## Gallus gallus LOC121111746 H1.10 linker histone [A0A8V1A3E8]

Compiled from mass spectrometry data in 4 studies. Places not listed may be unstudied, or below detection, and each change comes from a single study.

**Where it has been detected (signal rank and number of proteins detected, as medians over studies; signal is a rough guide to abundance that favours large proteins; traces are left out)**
* liver	rank 600 of 5300 (1 study)
* brain	rank 1900 of 6300 (1 study)
* embryonic fibroblasts	rank 1200 of 2300 (1 study)
* DT40 cells	rank 1700 of 4100 (1 study)

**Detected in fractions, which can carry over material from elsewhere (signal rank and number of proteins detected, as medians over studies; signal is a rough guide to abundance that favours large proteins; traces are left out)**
* DT40 cells, chromatin	rank 240 of 4200 (1 study)